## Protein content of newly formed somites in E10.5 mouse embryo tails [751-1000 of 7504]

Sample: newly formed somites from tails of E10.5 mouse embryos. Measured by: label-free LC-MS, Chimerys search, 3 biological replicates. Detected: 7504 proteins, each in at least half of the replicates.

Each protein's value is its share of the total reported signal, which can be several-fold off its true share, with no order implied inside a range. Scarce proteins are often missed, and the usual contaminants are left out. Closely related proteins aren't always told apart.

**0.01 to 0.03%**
Acads; Actb; Actl6a; Actr1a; Actr2; Adk; Adnp; Adsl; Adss2; Ahcyl1; Ahnak; Aimp1; Ak2; Alyref; Anapc1; Anxa2; Ap1g1; Ap2a2.
Ap2m1; Aprt; Arf4; Arhgef2; Arpc1a; Arpc3; Asns; Atp5d; Atp5pb; Atp6v1b2; Atxn2l; Bag1; Banf1; Baz1b; Bclaf1; Birc6; Bsg; Btf3.
Bzw2; C1qbp; Calu; Capza1; Carm1; Cars1; Casp3; Cbr1; Ccar1; Cct6b; Cdk11b; Cdk4; Cdv3; Celf1; Cherp; Chordc1; Clasp1; Clic1.
Cndp2; Col18a1; Cops3; Cops5; Cops6; COX2; Cpsf1; Ctbp2; Ctnnbl1; Cul7; Cyc1; Cyp51a1; Dcakd; Dcps; Dctn1; Ddost; Ddx23; Ddx42.
Dis3; Dlat; Dlst; Dnm1l; Dnm2; Dnpep; Dock7; Drg1; Dync1li1; Ecpas; Edc4; Eif1ax; Eif2a; Eif3m; Eif4a2; Elob; Eloc; Elp3.
Enah; Eral1; Etfa; Etfb; Ewsr1; Farsa; Fen1; Fkbp1a; Gemin5; Gps1; Gstm5; Gsto1; Gtpbp4; Hadh; Hadhb; Hat1; Hdgf; Heatr1.
Hectd1; Hnrnpdl; Hp1bp3; Hprt1; Hsd17b4; Idi1; Isyna1; Jpt2; Kdm1a; Lama1; Lamc1; Lasp1; Lonp1; Lrrc40; Lrrc47; Lrrc59; Lta4h; Macf1.
Mad2l1; Maged2; Map1b; Mdk; Metap2; mKIAA0617; Mrps25; Mrto4; Mta2; Mthfd1l; Myg1; Myo1b; Naa50; Nat10; Ncapg; Ncbp1; Ndufv1; Nmral1.
Nolc1; Nop2; Nucb1; Nup160; Nxf1; Obsl1; Oxct1; Pak2; Pbdc1; Pdcd6ip; Pdha1; Pdhb; Pds5b; Pelp1; Pgls; Pitpnb; Plrg1; Pls3.
Polr2e; Ppp2r2a; Ppp2r5d; Prdx4; Prkar1a; Prpf4; Prpf6; Psap; Psmb3; Psmd14; Psmd8; Psme1; Psme3; Pspc1; Pum1; Pygb; Rab11b; Rab14.
Rab18; Rab1a; Rab35; Rab7a; Rad21; Ranbp3; Rbbp4; Rbm12; Rbm25; Rcc1; Rcn1; Rfc3; Rnf213; Rnh1; Rpn2; Rps27a; Rsl1d1; Rtn4.
RTRAF; Sar1a; Sart1; Sart3; Sec24c; Septin7; Shmt1; Slc25a13; Slc2a1; Slc2a3; Slc3a2; Smarcd1; Snrnp40; Snrpa; Snrpa1; Snu13; Spr; Srp68.
Srp72; Suclg1; Supt6h; Sympk; Taf15; Tbl3; Tcea1; Tcof1; Timm50; Tmed10; Tmsb4x; Tomm70a; Top2b; Tp53bp1; Tpx2; Trrap; Ttll12; Twf1.
Txlna; U2surp; Uba6; Ubap2l; Ube2k; Ubtf; Uchl3; Uso1; Usp7; Wbp11; Wdhd1; Xpnpep1; Xpo7; Xrn2; Ythdf3; Zyx.